## Gigaxonin (GAN), Chlorocebus sabaeus

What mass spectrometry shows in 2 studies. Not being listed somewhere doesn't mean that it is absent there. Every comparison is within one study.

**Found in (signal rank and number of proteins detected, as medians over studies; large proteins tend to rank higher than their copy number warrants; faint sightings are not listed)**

- Vero E6 cells (Chlorocebus sabaeus with Severe acute respiratory syndrome coronavirus 2); #3700 of 6100 (1 study)
- COS-7 cells; #4300 of 7900 (1 study)
- Vero E6 cells; #4000 of 6100 (1 study)